NAD(P) transhydrogenase subunit alpha (pntA), Escherichia coli [P07001]

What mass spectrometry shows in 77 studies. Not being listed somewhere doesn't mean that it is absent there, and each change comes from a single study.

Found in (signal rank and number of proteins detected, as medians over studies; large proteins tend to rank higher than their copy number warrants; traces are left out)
cultured cells (Escherichia coli with Eggerthella lenta); no. 390 of 1300 (1 study)
cultured cells (Escherichia coli with Piromyces finnis); no. 440 of 1600 (1 study)
cultured cells; no. 490 of 1700 (62 studies, middle half 280 to 640)
biofilm; no. 600 of 2100 (2 studies, 490 to 710)
cultured cells (Escherichia coli with Escherichia phage hildybeyeler); no. 960 of 2400 (1 study)
cultured cells (Escherichia coli with Escherichia virus T7); no. 1100 of 2700 (1 study)
SNU-C5 cells (Homo sapiens with Escherichia coli); no. 4800 of 9100 (1 study)

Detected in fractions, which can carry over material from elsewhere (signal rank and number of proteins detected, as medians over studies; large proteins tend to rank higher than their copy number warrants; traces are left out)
cultured cells, membrane vesicles, gradient fraction 4; no. 25 of 2000 (1 study)
cultured cells, membrane vesicles, gradient fraction 5; no. 36 of 2000 (1 study)
cultured cells, membrane vesicles, gradient fraction 3; no. 42 of 1600 (1 study)
cultured cells, outer membrane; no. 22 of 400 (1 study)
cultured cells, membranes; no. 46 of 1600 (2 studies, 20 to 72)
cultured cells, Tris/SDS-soluble fraction; no. 32 of 650 (1 study)
cultured cells, membrane vesicles, gradient fraction 6; no. 63 of 2000 (1 study)
cultured cells, Tris/Triton X-100-soluble fraction; no. 56 of 820 (1 study)
cultured cells, membrane vesicles, gradient fraction 7; no. 120 of 2000 (1 study)
cultured cells, protein aggregates; no. 140 of 2400 (1 study)
cultured cells, insoluble fraction; no. 140 of 2000 (2 studies, 92 to 190)
cultured cells, inclusion bodies; no. 150 of 1100 (1 study)
cultured cells, membrane vesicles, gradient fraction 8; no. 260 of 2000 (1 study)
cultured cells, soluble fraction; no. 280 of 2100 (1 study)
culture medium (Escherichia phage lambda with Escherichia coli); no. 380 of 1500 (1 study)

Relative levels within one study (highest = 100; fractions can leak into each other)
fractions of cultured cells: membrane vesicles, gradient fraction 4 100, membrane vesicles, gradient fraction 3 81, membrane vesicles, gradient fraction 5 71, membrane vesicles, gradient fraction 6 49, down to membrane vesicles, gradient fraction 8 20
fractions of cultured cells: Tris/SDS-soluble fraction 100, Tris/Triton X-100-soluble fraction 60

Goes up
periplasmic hGH production (DsbA signal peptide) vs empty vector [Escherichia coli W3110 Δrha cells carrying a rhamnose-inducible expression vector, grown in LB]: 2.7× (n=3)
periplasmic hGH production (Hbp signal peptide) vs empty vector [Escherichia coli W3110 Δrha cells carrying a rhamnose-inducible expression vector, grown in LB]: 2.1× (n=3)
periplasmic hGH production (OmpA signal peptide) vs empty vector [Escherichia coli W3110 Δrha cells carrying a rhamnose-inducible expression vector, grown in LB]: 2.7× (n=3)
periplasmic hGH production (PhoA signal peptide) vs empty vector [Escherichia coli W3110 Δrha cells carrying a rhamnose-inducible expression vector, grown in LB]: 2.2× (n=3)
mnmA deletion vs wild type [Escherichia coli BW25113 cells grown anaerobically in LB with nitrate]: 1.6× (n=3)
evolved K4Me2 vs K4e parental strain, during mevalonate production [engineered formatotrophic Escherichia coli K4 strains carrying the mevalonate pathway plasmid]: 1.6× (n=4)
evolved K4Me1 vs K4e parental strain [engineered formatotrophic Escherichia coli K4 strains]: 1.8× (n=3)
evolved K4Me2 vs K4e parental strain [engineered formatotrophic Escherichia coli K4 strains]: 1.7× (n=3)
evolved clones after 18 rounds of adaptive evolution vs starting unevolved strain [engineered fermentation-deficient Escherichia coli CM15 strain expressing the rBOX fatty-alcohol pathway, grown on glucose in M9 medium]: 3.4× (n=3)
EPEC-0 infection (2 h) vs uninfected [human SNU-C5 colorectal cancer cells]: 6.3× (n=2)
EPEC-1 infection (2 h) vs uninfected [human SNU-C5 colorectal cancer cells]: 30× (n=2)
EPEC-2 infection (2 h) vs uninfected [human SNU-C5 colorectal cancer cells]: 21× (n=2)
EPEC-1 TirAA infection (2 h) vs uninfected [human SNU-C5 colorectal cancer cells]: 38× (n=2)

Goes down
valine added vs no addition, editing-deficient IleRS with clpB deletion [Escherichia coli K-12 cells]: 1.6× (n=4)
norvaline added vs no addition, editing-deficient IleRS with clpB deletion [Escherichia coli K-12 cells]: 2.7× (n=4)
valine added vs no addition, editing-deficient IleRS [Escherichia coli K-12 cells]: 1.7× (n=4)
norvaline added vs no addition, editing-deficient IleRS [Escherichia coli K-12 cells]: 2.9× (n=4)
90 min outgrowth vs stationary phase (0 min) [Escherichia coli K-12 cells growing in LB]: 2.3× (n=2)
exponential phase vs lag phase [OOPS interphase (protein-RNA adducts) from UV-cross-linked Escherichia coli K-12 DH5α cells grown in M9LB medium]: 1.6× (n=3)
nitroxoline-resistant mutant M10 vs wild type [Escherichia coli ATCC 25922 grown to early stationary phase in Mueller-Hinton broth]: 3× (n=4)
5x rnpA49 amplification vs rnpA49 parent, both at 40 C [Escherichia coli K-12 MG1655 cultures]: 1.4× (n=2)
recA deletion vs wild type, both treated with ciprofloxacin [Escherichia coli clinical isolate FI14 cultures in LB medium]: 1.7× (n=6)
0.45 mM glyphosate from start (chronic) vs vehicle control [Escherichia coli K-12 MG1655 cultures in minimal medium]: 1.9× (n=3)
0.95 mM glyphosate from start (chronic) vs vehicle control [Escherichia coli K-12 MG1655 cultures in minimal medium]: 2.1× (n=3)
corramycin (0.125x MIC) vs DMSO [Escherichia coli ATCC 25922 cells grown in LB to early stationary phase]: 1.5× (n=4)
glucose plus casamino acids vs glucose only, wild type [Escherichia coli BW25113 cells grown in M9 minimal medium]: 4.3× (n=3)
glucose plus casamino acids vs glucose only, argR deletion [Escherichia coli BW25113 cells grown in M9 minimal medium]: 3× (n=3)
strain LY177 vs strain BW25113, both in glucose [Escherichia coli cells grown in M9 minimal medium]: 2.4× (n=3)
glucose plus casamino acids vs glucose only, strain LY177 [Escherichia coli cells grown in M9 minimal medium]: 2.7× (n=3)
Resc4 expression vs natural metC expression [soluble fraction of E. coli delta metC cells grown in minimal medium to stationary phase]: 3.6× (n=3)

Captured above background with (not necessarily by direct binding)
PpiD-SPA pull-down vs control pull-down [anti-FLAG pull-downs of peptidisc-reconstituted membrane proteome from Escherichia coli K-12 cells]: 15× (n=6)
SecY-SPA pull-down vs control pull-down [anti-FLAG pull-downs of peptidisc-reconstituted membrane proteome from Escherichia coli K-12 cells]: 4.1× (n=3)
PL6 probe enrichment vs DMSO [probe-labelled proteins enriched from live Escherichia coli K12 ΔpdxJ cells]: 4× (n=3)
phosphohistidine analog probe pull-down vs methyl control probe pull-down [photoaffinity probe streptavidin pull-downs from Escherichia coli K-12 lysate]: 3.7× (n=3)

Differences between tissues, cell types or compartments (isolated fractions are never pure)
Tris/Triton X-100-soluble fraction vs Tris-soluble fraction [Escherichia coli K-12 MG1655 cells grown in LB to early stationary phase]: quantified only in Triton-soluble (n=3)
Tris/SDS-soluble fraction vs Tris-soluble fraction [Escherichia coli K-12 MG1655 cells grown in LB to early stationary phase]: quantified only in SDS-soluble (n=3)